## rpoC (DNA-directed RNA polymerase subunit beta') in Pseudomonas aeruginosa

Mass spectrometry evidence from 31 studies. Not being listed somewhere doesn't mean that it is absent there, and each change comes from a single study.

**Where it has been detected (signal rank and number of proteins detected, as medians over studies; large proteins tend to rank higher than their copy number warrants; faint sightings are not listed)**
- cultured cells | #25 of 2400 (23 studies, middle half 8 to 50)
- cultured cells (Pseudomonas aeruginosa with Pseudomonas phage phiKZ) | #31 of 3000 (2 studies, 5 to 57)
- cultured cells (Pseudomonas aeruginosa with Pseudomonas phage WCHPA-P1) | #52 of 3400 (1 study)
- intracellular in epithelial cells (Pseudomonas aeruginosa with Homo sapiens) | #110 of 4200 (1 study)
- pellicle biofilm | #460 of 1800 (1 study)

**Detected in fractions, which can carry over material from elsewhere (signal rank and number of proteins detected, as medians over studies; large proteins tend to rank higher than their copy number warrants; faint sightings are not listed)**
- cultured cells, cell surface | #5 of 930 (1 study)
- cultured cells, polyphosphate granule-enriched pellet | #6 of 720 (1 study)
- cultured cells, extracellular vesicles | #46 of 1500 (2 studies, 10 to 82)
- cultured cells, soluble fraction | #110 of 2200 (1 study)
- cultured cells, membranes | #210 of 3600 (1 study)

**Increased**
- Pseudomonas aeruginosa cultured in LB medium to early stationary phase | oxaborole-resistant mutant 10 vs wild type | 1.5× (n=4)
- Pseudomonas aeruginosa cultured in LB medium to early stationary phase | oxaborole-resistant mutant 11 vs wild type | 1.5× (n=4)
- Pseudomonas aeruginosa UCBPP-PA14 cells in MOPS minimal medium | nutrient-replete growth vs 48 h nitrogen starvation | 2.9× (n=4)

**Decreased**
- Pseudomonas aeruginosa PA14 liquid cultures | 6 h vs 1 h of growth | 1.7× (n=4)
- Pseudomonas aeruginosa PA14 liquid cultures | 10 h vs 1 h of growth | 1.8× (n=4)